# Uro (Uricase), Drosophila melanogaster [P16163]

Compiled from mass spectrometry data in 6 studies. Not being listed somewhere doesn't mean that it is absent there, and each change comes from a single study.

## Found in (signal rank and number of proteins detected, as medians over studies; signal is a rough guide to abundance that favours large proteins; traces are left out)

* larva; rank 360 of 5100 (2 studies, 200 to 520)
* prepupa; rank 1000 of 6900 (1 study)
* midgut; rank 880 of 1400 (1 study)

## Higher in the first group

* POLγ exonuclease-deficient mtDNA mutator vs tamas wild-type control — fat body of third instar Drosophila melanogaster larvae — 4x (n=4)
* P. entomophila infection (6 h) vs uninfected — dissected guts of adult male Drosophila melanogaster — 2.1x (n=5)
* P. entomophila infection (16 h) vs uninfected — dissected guts of adult male Drosophila melanogaster — 2x (n=5)
* P. entomophila infection (16 h) vs uninfected — dissected guts of adult female Drosophila melanogaster — 2.6x (n=5)
* heterozygous dilp1 mutation vs mtDNA mutator alone — whole third instar Drosophila melanogaster larvae — 2.4x (n=4)
* Lsp2 knockdown vs control — Drosophila melanogaster prepupae — 2x (n=6)

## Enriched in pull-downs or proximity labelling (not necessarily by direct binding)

* H2A.Z-FlagHA pull-down vs control pull-down — anti-FLAG pull-downs from Drosophila melanogaster ovaries — quantified only in H2A.Z bait (n=3)

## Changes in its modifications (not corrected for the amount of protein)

* K208 SUMOylation (diGly remnant on lysine) (P16163): 6xHis-SUMO-TR pull-down vs wild-type control pull-down — ovaries of adult Drosophila melanogaster, Ni-affinity purified and K-GG enriched — 3.6x higher (n=3)